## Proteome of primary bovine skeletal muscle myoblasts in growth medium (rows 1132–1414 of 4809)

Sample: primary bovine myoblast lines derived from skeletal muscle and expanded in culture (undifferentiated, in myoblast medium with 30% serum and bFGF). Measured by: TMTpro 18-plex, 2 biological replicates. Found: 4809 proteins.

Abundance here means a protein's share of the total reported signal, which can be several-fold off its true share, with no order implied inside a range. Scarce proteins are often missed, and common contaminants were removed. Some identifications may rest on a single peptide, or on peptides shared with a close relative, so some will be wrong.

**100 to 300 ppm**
A0A3Q1LRU4 (Glucoside xylosyltransferase 2); A0A3Q1LXV4 (DnaJ homolog subfamily C member 10); A0A3Q1M4W1 (MOB kinase activator 1A); A0A3Q1M5Q6 (Extracellular matrix protein 1); A0A3Q1MAC6 (Protein tweety homolog); A0A3Q1MAH3 (Lunapark, ER junction formation factor); A0A3Q1MFB7 (Zinc finger protein 706); A0A3Q1MJ47 (Methyl-CpG binding domain protein 3); A0A3Q1MPH1 (Solute carrier family 31 member 1); A0A3Q1MUM2 (Mitochondrial ribosomal protein L39); ACO1 (Cytoplasmic aconitate hydratase); ACOX1 (Peroxisomal acyl-coenzyme A oxidase 1); ACTR1B (Beta-centractin); APMAP (Adipocyte plasma membrane-associated protein); ARFGAP1 (ADP ribosylation factor GTPase activating protein 1); ARGLU1 (Arginine and glutamate-rich protein 1); ARL3 (ADP-ribosylation factor-like protein 3); ATAD1 (Outer mitochondrial transmembrane helix translocase); B2M (Beta-2-microglobulin).
CASP8 (Caspase 8); CIAPIN1 (Anamorsin); CISD1 (CDGSH iron-sulfur domain-containing protein 1); CLIC4 (Chloride intracellular channel protein 4); COA1 (Cytochrome c oxidase assembly factor 1 homolog); COL6A3 (Collagen type VI alpha 3 chain); CPT2 (Carnitine O-palmitoyltransferase 2, mitochondrial); DAB2 (DAB adaptor protein 2); DCN (Decorin); DHCR7 (7-dehydrocholesterol reductase); DHRS7 (Dehydrogenase/reductase (SDR family) member 7); DNAJA2 (DnaJ homolog subfamily A member 2); DNAJA3 (DnaJ heat shock protein family (Hsp40) member A3); EEA1 (Early endosome antigen 1); ELP1 (Elongator complex protein 1); EMC8 (ER membrane protein complex subunit 8); ENDOD1 (ENDOD1 protein); ERG28 (Chromosome 14 open reading frame 1 ortholog); ERH (Enhancer of rudimentary homolog).
F1MH61 (Family with sequence similarity 98 member B); F1MUT0 (Histone-lysine N-methyltransferase SETD7); F1MXB4 (Syntaxin binding protein 3); F6QEU6 (Phosphoglucomutase 2); F6RAC6 (Signal recognition particle subunit SRP68); FADS3 (Fatty acid desaturase 3); FBLIM1 (Filamin-binding LIM protein 1); G3MXH2 (HRas proto-oncogene, GTPase); GADD45GIP1 (Large ribosomal subunit protein mL64); GDI1 (Rab GDP dissociation inhibitor alpha); GDI2 (Rab GDP dissociation inhibitor beta); GNAI1 (Guanine nucleotide-binding protein G(i) subunit alpha-1); GOLGA7 (Golgin subfamily A member 7); GOT1 (Aspartate aminotransferase, cytoplasmic); GRAMD1B (GRAM domain containing 1B); GSTM1 (Glutathione S-transferase Mu 1); HIBCH (3-hydroxyisobutyryl-CoA hydrolase, mitochondrial); HNRNPH2 (Heterogeneous nuclear ribonucleoprotein H2); IGF2R (Cation-independent mannose-6-phosphate receptor).
ILVBL (2-hydroxyacyl-CoA lyase 2); INF2 (Inverted formin-2); ITGA3 (Integrin alpha-3); ITGB3 (Integrin beta); KPNA2 (Importin subunit alpha); KTN1 (Kinectin 1); LAMB1 (Laminin subunit beta 1); LAMC1 (Laminin subunit gamma 1); LOC509283 (RING-type domain-containing protein); LOC533308 (NifU_N domain-containing protein); LSM14A (Protein LSM14 homolog A); LSM8 (U6 snRNA-associated Sm-like protein LSm8); MACROH2A1 (Core histone macro-H2A); MARCKS (Myristoylated alanine-rich C-kinase substrate); MCM7 (DNA replication licensing factor MCM7); METAP2 (Methionine aminopeptidase 2); METTL14 (N(6)-adenosine-methyltransferase non-catalytic subunit METTL14); MPZL1 (Myelin protein zero-like protein 1); MRPL44 (Large ribosomal subunit protein mL44).
MRPS18A (28S ribosomal protein S18a, mitochondrial); MRPS18B (28S ribosomal protein S18b, mitochondrial); MRPS24 (Small ribosomal subunit protein uS3m); MRPS31 (Small ribosomal subunit protein mS31); MTDH (Metadherin); MTHFD1L (Monofunctional C1-tetrahydrofolate synthase, mitochondrial); MXRA8 (Matrix remodeling-associated protein 8); MYADM (Myeloid-associated differentiation marker); MYH10 (Myosin-10); NCLN (Nicalin); NDUFA12 (NADH dehydrogenase [ubiquinone] 1 alpha subcomplex subunit 12); NDUFA9 (NADH dehydrogenase [ubiquinone] 1 alpha subcomplex subunit 9, mitochondrial); NDUFB10 (NADH dehydrogenase [ubiquinone] 1 beta subcomplex subunit 10); NDUFB7 (NADH dehydrogenase [ubiquinone] 1 beta subcomplex subunit 7); NEDD4L (NEDD4 like E3 ubiquitin protein ligase); NIFK (MKI67 FHA domain-interacting nucleolar phosphoprotein); NIPSNAP1 (Nipsnap homolog 1); NT5E (5'-nucleotidase); NUDT21 (Cleavage and polyadenylation specificity factor subunit 5).
NUMB (NUMB endocytic adaptor protein); OAS1Y (25A_SYNTH_3 domain-containing protein); Ociad1 (OCIA domain-containing protein 1); OGDH (2-oxoglutarate dehydrogenase complex component E1); OSTF1 (Osteoclast-stimulating factor 1); OTUB1 (Ubiquitin thioesterase); PACSIN3 (Protein kinase C and casein kinase substrate in neurons 3); PAFAH1B1 (Platelet-activating factor acetylhydrolase IB subunit alpha); PALLD (Palladin, cytoskeletal associated protein); PDCD6IP (Programmed cell death 6 interacting protein); PDXK (Pyridoxal kinase); PHLDA3 (Pleckstrin homology like domain family A member 3); PHPT1 (14 kDa phosphohistidine phosphatase); PPP6C (Serine/threonine-protein phosphatase); PQBP1 (Polyglutamine-binding protein 1); PRPF4 (U4/U6 small nuclear ribonucleoprotein Prp4); PRPF8 (PRPF8 protein); PRPS1 (Ribose-phosphate pyrophosphokinase 1); PRPSAP1 (Phosphoribosyl pyrophosphate synthase-associated protein 1).
PRRC1 (Proline rich coiled-coil 1); PSMA6 (Proteasome subunit alpha type-6); PSMC5 (26S proteasome regulatory subunit 8); PSMD12 (26S proteasome non-ATPase regulatory subunit 12); PSMD13 (26S proteasome non-ATPase regulatory subunit 13); PSMD14 (Proteasome (Prosome, macropain) 26S subunit, non-ATPase, 14); PTCD3 (Small ribosomal subunit protein mS39); PWP1 (Periodic tryptophan protein 1 homolog); QKI (KH domain-containing RNA-binding protein QKI); RABAC1 (Prenylated Rab acceptor protein 1); RAD21 (Double-strand-break repair protein rad21 homolog); RALB (RALB protein); RANGAP1 (Ran GTPase activating protein 1); RBM25 (RNA binding motif protein 25); RBPJ (Recombining binding protein suppressor of hairless); RMDN2 (Regulator of microtubule dynamics protein 2); RPL27A (Large ribosomal subunit protein uL15); RPL7L1 (Ribosomal protein L7 like 1); RPLP2 (Large ribosomal subunit protein P2).
RPS19BP1 (Active regulator of SIRT1); SACM1L (Phosphatidylinositol-3-phosphatase SAC1); SAR1B (Small COPII coat GTPase SAR1B); SEPTIN11 (Septin-11); SERPINB1 (Leukocyte elastase inhibitor); SERPINE1 (Plasminogen activator inhibitor 1); SF3B2 (Splicing factor 3b subunit 2); SFXN3 (Sideroflexin-3); SH3GLB1 (Endophilin-B1); SLC38A2 (Sodium-coupled neutral amino acid symporter 2); SMARCA5 (SWI/SNF related, matrix associated, actin dependent regulator of chromatin, subfamily a, member 5); SMC4 (Structural maintenance of chromosomes protein); SMNDC1 (Survival of motor neuron-related-splicing factor 30); SMURF2 (E3 ubiquitin-protein ligase); SNX12 (Sorting nexin 12); SPRYD7 (SPRY domain-containing protein 7); SPTLC1 (Serine palmitoyltransferase 1); SRRM1 (Serine and arginine repetitive matrix 1); ST7L (Suppressor of tumorigenicity 7 protein-like).
STAT1 (Signal transducer and activator of transcription); STX5 (Syntaxin-5); TAGLN3 (Transgelin-3); TAP1 (TAP1 protein); TARS1 (Threonine--tRNA ligase 1, cytoplasmic); TFAM (Transcription factor A, mitochondrial); TIMP3 (Metalloproteinase inhibitor 3); TMBIM1 (PP1201 protein); TMEM120A (Transmembrane protein 120A); TPMT (Thiopurine S-methyltransferase); TPP1 (Tripeptidyl-peptidase 1); TPP2 (Tripeptidyl-peptidase 2); TRIM5 (Tripartite motif containing 5); TRMT6 (tRNA (adenine(58)-N(1))-methyltransferase non-catalytic subunit TRM6); TXNDC5 (Thioredoxin domain-containing protein 5); UAP1L1 (UDP-N-acetylglucosamine pyrophosphorylase 1 like 1); UBAP2L (UBAP2L protein); UNC45A (Unc-45 myosin chaperone A); USP10 (Ubiquitin carboxyl-terminal hydrolase 10).
VAMP7 (Vesicle-associated membrane protein 7); VARS1 (Valyl-tRNA synthetase); VPS35 (Vacuolar protein sorting-associated protein 35); WDR18 (WD repeat-containing protein 18); XPNPEP1 (Xaa-Pro aminopeptidase 1); ZNF326 (DBIRD complex subunit ZNF326); ZNF48 (ZNF48 protein).

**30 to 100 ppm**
A0A3Q1LI93 (CD109 molecule); A0A3Q1LKB7 (HRas proto-oncogene, GTPase); A0A3Q1LW69 (Ataxin 2 like); A0A3Q1M720 (Splicing factor 1); A0A3Q1MAQ4 (Leucyl and cystinyl aminopeptidase); A0A3Q1MQB1 (Uncharacterized protein); A0A3Q1N8S2 (SEC61 translocon beta subunit); AASDHPPT (ACPS domain-containing protein); ABCF2 (ATP-binding cassette sub-family F member 2); ACADS (Short-chain specific acyl-CoA dehydrogenase, mitochondrial); ACSF2 (Medium-chain acyl-CoA ligase ACSF2, mitochondrial); ADRM1 (Proteasomal ubiquitin receptor ADRM1); AFG3L2 (Mitochondrial inner membrane m-AAA protease component AFG3L2); AKT2 (Non-specific serine/threonine protein kinase); ANO6 (Anoctamin); AP2A1 (AP-2 complex subunit alpha); AP3B1 (AP-3 complex subunit beta-1); APP (Amyloid-beta A4 protein); ARL8A (ADP ribosylation factor like GTPase 8A); ATP2B4 (Plasma membrane calcium-transporting ATPase 4); AUP1 (AUP1 lipid droplet regulating VLDL assembly factor); BCAP29 (B-cell receptor-associated protein 29); CAD (Carbamoyl-phosphate synthetase 2, aspartate transcarbamylase, and dihydroorotase).
CAPN1 (Calpain-1 catalytic subunit); CCDC50 (Coiled-coil domain containing 50); CDC42 (Cell division control protein 42 homolog); CHMP2A (Charged multivesicular body protein 2A); CNP (2',3'-cyclic-nucleotide 3'-phosphodiesterase); COPS2 (COP9 signalosome subunit 2); COX16 (Cytochrome c oxidase assembly protein COX16 homolog, mitochondrial); CRAT (Carnitine O-acetyltransferase); CRYZ (Zeta-crystallin); CYB5R1 (NADH-cytochrome b5 reductase 1); DAG1 (Dystroglycan 1); DDX18 (RNA helicase); DNM1L (Dynamin-1-like protein); DNPEP (Aspartyl aminopeptidase); EFL1 (Elongation factor like GTPase 1); EIF4G2 (Eukaryotic translation initiation factor 4 gamma 2); EPPK1 (Epiplakin 1); ERLIN1 (ER lipid raft associated 1); ERLIN2 (Erlin-2); F1MKB7 (Uncharacterized protein); FARSA (FARSA protein); FLOT2 (Flotillin-2); GABARAPL2 (Gamma-aminobutyric acid receptor-associated protein-like 2).
GBE1 (1,4-alpha-glucan branching enzyme 1); GDAP2 (Ganglioside-induced differentiation-associated protein 2); GPC1 (Glypican-1); GTF2E1 (General transcription factor IIE subunit 1); HIBADH (3-hydroxyisobutyrate dehydrogenase, mitochondrial); HMGN1 (Non-histone chromosomal protein HMG-14); KCNN3 (Potassium calcium-activated channel subfamily N member 3); KIF20A (Kinesin-like protein KIF20A); KIF5B (Kinesin-like protein); KLC1 (KLC1 protein); LPP (LIM domain containing preferred translocation partner in lipoma); LRRFIP1 (LRR binding FLII interacting protein 1); MAP3K7 (Mitogen-activated protein kinase kinase kinase 7); MCM6 (DNA helicase); MRPL22 (Large ribosomal subunit protein uL22m); MRPL28 (Large ribosomal subunit protein bL28m); MRPL9 (Large ribosomal subunit protein bL9m); MRPS10 (Small ribosomal subunit protein uS10m); MRPS7 (Small ribosomal subunit protein uS7m); MRPS9 (Small ribosomal subunit protein uS9m); NDUFS5 (NADH dehydrogenase [ubiquinone] iron-sulfur protein 5); NDUFS6 (NADH dehydrogenase [ubiquinone] iron-sulfur protein 6, mitochondrial); NOP2 (NOP2 nucleolar protein).
NUDT4 (Nudix (Nucleoside diphosphate linked moiety X)-type motif 4); NXN (Nucleoredoxin); PAK2 (Non-specific serine/threonine protein kinase); PGRMC2 (Progesterone receptor membrane component 2); POGLUT2 (KDEL (Lys-Asp-Glu-Leu) containing 1); PPFIBP1 (PPFIA binding protein 1); PPIG (PPIG protein); PPIH (Peptidyl-prolyl cis-trans isomerase H); PRRX1 (Paired related homeobox 1); PTK7 (Protein tyrosine kinase 7 (inactive)); RAB6A (RAB6A, member RAS onco family); RBM45 (RBM45 protein); REEP5 (Receptor expression-enhancing protein 5); RIOK1 (Serine/threonine-protein kinase RIO1); RNF13 (E3 ubiquitin-protein ligase RNF13); RO60 (Ro60, Y RNA binding protein); RPL36 (Large ribosomal subunit protein eL36); RTCA (RNA 3'-terminal phosphate cyclase); RUVBL1 (RuvB-like helicase); SDF4 (45 kDa calcium-binding protein); SEC24D (SEC24 homolog D, COPII coat complex component); SEPTIN2 (Septin-2); SERPINA3-2 (Serpin A3-2).
SMC3 (Structural maintenance of chromosomes protein); SMN1 (Survival motor neuron protein); SMU1 (WD40 repeat-containing protein SMU1); SNRNP200 (Small nuclear ribonucleoprotein U5 subunit 200); SPATS2L (Spermatogenesis associated serine rich 2 like); SSR1 (Translocon-associated protein subunit alpha); SUMF2 (Inactive C-alpha-formylglycine-generating enzyme 2); TFRC (Transferrin receptor); TPRG1L (Tumor protein p63-regulated gene 1-like protein); TSPAN6 (Tetraspanin-6); UGGT1 (UDP-glucose glycoprotein glucosyltransferase 1); WDR3 (WD repeat domain 3); YARS1 (Tyrosine--tRNA ligase, cytoplasmic).